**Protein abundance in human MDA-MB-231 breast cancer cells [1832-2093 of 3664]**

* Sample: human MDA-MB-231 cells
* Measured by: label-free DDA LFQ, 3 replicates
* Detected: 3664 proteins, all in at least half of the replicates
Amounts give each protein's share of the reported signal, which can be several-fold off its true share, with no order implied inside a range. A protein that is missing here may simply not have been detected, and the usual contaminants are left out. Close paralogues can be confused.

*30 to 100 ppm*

| symbol | description |
| --- | --- |
| AAR2 | Protein AAR2 homolog |
| AASDHPPT | L-aminoadipate-semialdehyde dehydrogenase-phosphopantetheinyl transferase |
| ABI1 | Abl interactor 1 |
| ACACA | Acetyl-CoA carboxylase 1 |
| ADI1 | Acireductone dioxygenase |
| ADIRF | Adipogenesis regulatory factor |
| ADISSP | Adipose-secreted signaling protein |
| AKR1A1 | Aldo-keto reductase family 1 member A1 |
| AP2S1 | AP-2 complex subunit sigma |
| AP3M1 | AP-3 complex subunit mu-1 |
| ARF5 | ADP-ribosylation factor 5 |
| ARFGEF2 | Brefeldin A-inhibited guanine nucleotide-exchange protein 2 |
| ARFIP1 | Arfaptin-1 |
| ARHGAP18 | Rho GTPase-activating protein 18 |
| ARL1 | ADP-ribosylation factor-like protein 1 |
| ARL8A | ADP-ribosylation factor-like protein 8A |
| ASCC3 | Activating signal cointegrator 1 complex subunit 3 |
| ATP13A1 | Endoplasmic reticulum transmembrane helix translocase |
| ATP5PF | ATP synthase peripheral stalk subunit F6, mitochondrial |
| BLMH | Bleomycin hydrolase |
| BPNT1 | 3'(2'),5'-bisphosphate nucleotidase 1 |
| C11orf68 | UPF0696 protein C11orf68 |
| CALB2 | Calretinin |
| CCDC50 | Coiled-coil domain-containing protein 50 |
| CENPF | Centromere protein F |
| CEP55 | Centrosomal protein of 55 kDa |
| CHMP1A | Charged multivesicular body protein 1a |
| CHTOP | Chromatin target of PRMT1 protein |
| CIAPIN1 | Anamorsin |
| CKS1B | Cyclin-dependent kinases regulatory subunit 1 |
| CLPB | Mitochondrial disaggregase |
| CMBL | Carboxymethylenebutenolidase homolog |
| COX7A2 | Cytochrome c oxidase subunit 7A2, mitochondrial |
| CPSF3 | Cleavage and polyadenylation specificity factor subunit 3 |
| CRKL | Crk-like protein |
| CSK | Tyrosine-protein kinase CSK |
| CSNK2A2 | Casein kinase II subunit alpha' |
| CSTF2 | Cleavage stimulation factor subunit 2 |
| CTBP2 | C-terminal-binding protein 2 |
| CTCF | Transcriptional repressor CTCF |
| CTNNBL1 | Beta-catenin-like protein 1 |
| CTSA | Lysosomal protective protein |
| CUL2 | Cullin-2 |
| CYB5B | Cytochrome b5 type B |
| CYB5R1 | NADH-cytochrome b5 reductase 1 |
| CYCS | Cytochrome c |
| CZIB | CXXC motif containing zinc binding protein |
| DCTD | Deoxycytidylate deaminase |
| DDRGK1 | DDRGK domain-containing protein 1 |
| DDX50 | ATP-dependent RNA helicase DDX50 |
| DHX16 | Pre-mRNA-splicing factor ATP-dependent RNA helicase DHX16 |
| DIAPH3 | Protein diaphanous homolog 3 |
| DRAP1 | Dr1-associated corepressor |
| DUSP3 | Dual specificity protein phosphatase 3 |
| EDIL3 | EGF-like repeat and discoidin I-like domain-containing protein 3 |
| EEF1A2 | Elongation factor 1-alpha 2 |
| ELMO2 | Engulfment and cell motility protein 2 |
| EMC2 | ER membrane protein complex subunit 2 |
| ERLIN2 | Erlin-2 |
| EXOSC3 | Exosome complex component RRP40 |
| EXOSC4 | Exosome complex component RRP41 |
| EXOSC7 | Exosome complex component RRP42 |
| FAH | Fumarylacetoacetase |
| FKBP9 | Peptidyl-prolyl cis-trans isomerase FKBP9 |
| FN3KRP | Ketosamine-3-kinase |
| FXR2 | RNA-binding protein FXR2 |
| GBA1 | Lysosomal acid glucosylceramidase |
| GCLM | Glutamate--cysteine ligase regulatory subunit |
| GIGYF2 | GRB10-interacting GYF protein 2 |
| GNG5 | Guanine nucleotide-binding protein G(I)/G(S)/G(O) subunit gamma-5 |
| GNL2 | Nucleolar GTP-binding protein 2 |
| GNPNAT1 | Glucosamine 6-phosphate N-acetyltransferase |
| GOLGA2 | Golgin subfamily A member 2 |
| GSTM1 | Glutathione S-transferase Mu 1 |
| H1-10 | Histone H1.10 |
| HCCS | Holocytochrome c-type synthase |
| HEXIM1 | Protein HEXIM1 |
| HINT2 | Adenosine 5'-monophosphoramidase HINT2 |
| HIP1R | Huntingtin-interacting protein 1-related protein |
| HMBS | Porphobilinogen deaminase |
| HNRNPLL | Heterogeneous nuclear ribonucleoprotein L-like |
| HSPBP1 | Hsp70-binding protein 1 |
| IGF2BP3 | Insulin-like growth factor 2 mRNA-binding protein 3 |
| IMPA1 | Inositol monophosphatase 1 |
| IRGQ | Immunity-related GTPase family Q protein |
| ITPA | Inosine triphosphate pyrophosphatase |
| KIF11 | Kinesin-like protein KIF11 |
| KRR1 | KRR1 small subunit processome component homolog |
| LAMB1 | Laminin subunit beta-1 |
| LAMC1 | Laminin subunit gamma-1 |
| LAMP2 | Lysosome-associated membrane glycoprotein 2 |
| LAMTOR1 | Ragulator complex protein LAMTOR1 |
| LARP4B | La-related protein 4B |
| LIG1 | DNA ligase 1 |
| LPCAT1 | Lysophosphatidylcholine acyltransferase 1 |
| LPCAT2 | Lysophosphatidylcholine acyltransferase 2 |
| LSM14B | Protein LSM14 homolog B |
| LSM3 | U6 snRNA-associated Sm-like protein LSm3 |
| LSM5 | U6 snRNA-associated Sm-like protein LSm5 |
| LSM6 | U6 snRNA-associated Sm-like protein LSm6 |
| LYPLA1 | Acyl-protein thioesterase 1 |
| LYPLA2 | Acyl-protein thioesterase 2 |
| MAD2L1 | Mitotic spindle assembly checkpoint protein MAD2A |
| MAN2A1 | Alpha-mannosidase 2 |
| MRPL53 | Large ribosomal subunit protein mL53 |
| MRPS23 | Small ribosomal subunit protein mS23 |
| MTA1 | Metastasis-associated protein MTA1 |
| NAXE | NAD(P)H-hydrate epimerase |
| NCOA5 | Nuclear receptor coactivator 5 |
| NDUFA10 | NADH dehydrogenase [ubiquinone] 1 alpha subcomplex subunit 10, mitochondrial |
| NDUFAB1 | Acyl carrier protein, mitochondrial |
| NDUFB10 | NADH dehydrogenase [ubiquinone] 1 beta subcomplex subunit 10 |
| NDUFS6 | NADH dehydrogenase [ubiquinone] iron-sulfur protein 6, mitochondrial |
| NEDD4L | E3 ubiquitin-protein ligase NEDD4-like |
| NEK7 | Serine/threonine-protein kinase Nek7 |
| NELFB | Negative elongation factor B |
| NHLRC2 | NHL repeat-containing protein 2 |
| NIP7 | 60S ribosome subunit biogenesis protein NIP7 homolog |
| NLE1 | Notchless protein homolog 1 |
| NPC1 | NPC intracellular cholesterol transporter 1 |
| NPTN | Neuroplastin |
| NQO2 | Ribosyldihydronicotinamide dehydrogenase [quinone] |
| NRBP1 | Nuclear receptor-binding protein |
| NT5DC1 | 5'-nucleotidase domain-containing protein 1 |
| NUDCD2 | NudC domain-containing protein 2 |
| OGA | Protein O-GlcNAcase |
| OSBPL8 | Oxysterol-binding protein-related protein 8 |
| PDS5B | Sister chromatid cohesion protein PDS5 homolog B |
| PFKM | ATP-dependent 6-phosphofructokinase, muscle type |
| PHF5A | PHD finger-like domain-containing protein 5A |
| PIGS | GPI-anchor transamidase component PIGS |
| PLCG1 | 1-phosphatidylinositol 4,5-bisphosphate phosphodiesterase gamma-1 |
| PLS1 | Plastin-1 |
| POLR1G | DNA-directed RNA polymerase I subunit RPA34 |
| POLR2C | DNA-directed RNA polymerase II subunit RPB3 |
| POLR2H | DNA-directed RNA polymerases I, II, and III subunit RPABC3 |
| PPID | Peptidyl-prolyl cis-trans isomerase D |
| PPM1F | Protein phosphatase 1F |
| PPP1R13L | RelA-associated inhibitor |
| PRP4K | Serine/threonine-protein kinase PRP4 homolog |
| PSMA4 | Proteasome subunit alpha type-4 |
| PSMF1 | Proteasome inhibitor PI31 subunit |
| PTK2 | Focal adhesion kinase 1 |
| PUS7 | Pseudouridylate synthase 7 homolog |
| RACGAP1 | Rac GTPase-activating protein 1 |
| RAD21 | Double-strand-break repair protein rad21 homolog |
| RALA | Ras-related protein Ral-A |
| RALB | Ras-related protein Ral-B |
| RBM10 | RNA-binding protein 10 |
| RBM28 | RNA-binding protein 28 |
| RBMS2 | RNA-binding motif, single-stranded-interacting protein 2 |
| RFC2 | Replication factor C subunit 2 |
| RFC5 | Replication factor C subunit 5 |
| RFTN1 | Raftlin |
| RNPS1 | RNA-binding protein with serine-rich domain 1 |
| RPL36AL | Ribosomal protein eL42-like |
| RRP15 | RRP15-like protein |
| RSU1 | Ras suppressor protein 1 |
| RTF2 | Replication termination factor 2 |
| SARS2 | Serine--tRNA ligase, mitochondrial |
| SCAMP2 | Secretory carrier-associated membrane protein 2 |
| SDF4 | 45 kDa calcium-binding protein |
| SEC24D | Protein transport protein Sec24D |
| SEC62 | Translocation protein SEC62 |
| SEL1L | Protein sel-1 homolog 1 |
| SEPHS1 | Selenide, water dikinase 1 |
| SEPTIN10 | Septin-10 |
| SHMT1 | Serine hydroxymethyltransferase, cytosolic |
| SLC25A4 | ADP/ATP translocase 1 |
| SLC29A1 | Equilibrative nucleoside transporter 1 |
| SLTM | SAFB-like transcription modulator |
| SMARCC1 | SWI/SNF complex subunit SMARCC1 |
| SNX5 | Sorting nexin-5 |
| SNX6 | Sorting nexin-6 |
| SPC24 | Kinetochore protein Spc24 |
| SPCS1 | Signal peptidase complex subunit 1 |
| SPCS3 | Signal peptidase complex subunit 3 |
| SPINT2 | Kunitz-type protease inhibitor 2 |
| SRP19 | Signal recognition particle 19 kDa protein |
| STAG2 | Cohesin subunit SA-2 |
| STAM | Signal transducing adapter molecule 1 |
| STAMBP | STAM-binding protein |
| STK10 | Serine/threonine-protein kinase 10 |
| STRBP | Spermatid perinuclear RNA-binding protein |
| STX7 | Syntaxin-7 |
| STXBP2 | Syntaxin-binding protein 2 |
| SUN2 | SUN domain-containing protein 2 |
| TACO1 | Translational activator of cytochrome c oxidase 1 |
| TAX1BP3 | Tax1-binding protein 3 |
| TBC1D2 | TBC1 domain family member 2A |
| THUMPD1 | THUMP domain-containing protein 1 |
| TIMM8B | Mitochondrial import inner membrane translocase subunit Tim8 B |
| TM9SF4 | Transmembrane 9 superfamily member 4 |
| TMEM214 | Transmembrane protein 214 |
| TNPO2 | Transportin-2 |
| TOP2B | DNA topoisomerase 2-beta |
| TRMT112 | Multifunctional methyltransferase subunit TRM112-like protein |
| TST | Thiosulfate sulfurtransferase |
| TTC38 | Tetratricopeptide repeat protein 38 |
| TXNDC12 | Thioredoxin domain-containing protein 12 |
| TXNDC9 | Thioredoxin domain-containing protein 9 |
| UBA3 | NEDD8-activating enzyme E1 catalytic subunit |
| UBE2S | Ubiquitin-conjugating enzyme E2 S |
| UGCG | Ceramide glucosyltransferase |
| UMPS | Uridine 5'-monophosphate synthase |
| UTP18 | U3 small nucleolar RNA-associated protein 18 homolog |
| UTP4 | U3 small nucleolar RNA-associated protein 4 homolog |
| VIRMA | Protein virilizer homolog |
| WBP11 | WW domain-binding protein 11 |
| WDHD1 | WD repeat and HMG-box DNA-binding protein 1 |
| WDR75 | WD repeat-containing protein 75 |
| WDR77 | Methylosome protein WDR77 |
| YY1 | Transcriptional repressor protein YY1 |
| ZFPL1 | Zinc finger protein-like 1 |
| ZNF326 | DBIRD complex subunit ZNF326 |
| ZRANB2 | Zinc finger Ran-binding domain-containing protein 2 |

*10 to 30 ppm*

| gene | description |
| --- | --- |
| ABHD10 | Palmitoyl-protein thioesterase ABHD10, mitochondrial |
| ACOT13 | Acyl-coenzyme A thioesterase 13 |
| AQR | RNA helicase aquarius |
| BCAR1 | Breast cancer anti-estrogen resistance protein 1 |
| CAB39 | Calcium-binding protein 39 |
| CD47 | Leukocyte surface antigen CD47 |
| CD81 | CD81 antigen |
| CLNS1A | Methylosome subunit pICln |
| COPS5 | COP9 signalosome complex subunit 5 |
| CSNK1A1 | Casein kinase I isoform alpha |
| DCTPP1 | dCTP pyrophosphatase 1 |
| DEGS1 | Sphingolipid delta(4)-desaturase DES1 |
| DERA | Deoxyribose-phosphate aldolase |
| DERL1 | Derlin-1 |
| ELOVL1 | Very long chain fatty acid elongase 1 |
| ERGIC1 | Endoplasmic reticulum-Golgi intermediate compartment protein 1 |
| FAM98B | Protein FAM98B |
| FNBP1 | Formin-binding protein 1 |
| HEBP2 | Heme-binding protein 2 |
| IDI1 | Isopentenyl-diphosphate Delta-isomerase 1 |
| ITGAV | Integrin alpha-V |
| KRI1 | Protein KRI1 homolog |
| ME1 | NADP-dependent malic enzyme |
| MMUT | Methylmalonyl-CoA mutase, mitochondrial |
| MRPL3 | Large ribosomal subunit protein uL3m |
| MRPL39 | Large ribosomal subunit protein mL39 |
| MRPL46 | Large ribosomal subunit protein mL46 |
| MRPS34 | Small ribosomal subunit protein mS34 |
| MTX1 | Metaxin-1 |
| NAE1 | NEDD8-activating enzyme E1 regulatory subunit |
| NCBP2 | Nuclear cap-binding protein subunit 2 |
| NOC3L | Nucleolar complex protein 3 homolog |
| NTMT1 | N-terminal Xaa-Pro-Lys N-methyltransferase 1 |
| PARP4 | Protein mono-ADP-ribosyltransferase PARP4 |
| PKP2 | Plakophilin-2 |
| PPAT | Amidophosphoribosyltransferase |
| PWP2 | Periodic tryptophan protein 2 homolog |
| RSF1 | Remodeling and spacing factor 1 |
| SCAMP1 | Secretory carrier-associated membrane protein 1 |
| SLC35B2 | Adenosine 3'-phospho 5'-phosphosulfate transporter 1 |
| SNAP29 | Synaptosomal-associated protein 29 |
| TP53 | Cellular tumor antigen p53 |
| TSR1 | Pre-rRNA-processing protein TSR1 homolog |
| UTP14A | U3 small nucleolar RNA-associated protein 14 homolog A |
| VTA1 | Vacuolar protein sorting-associated protein VTA1 homolog |
| XPOT | Exportin-T |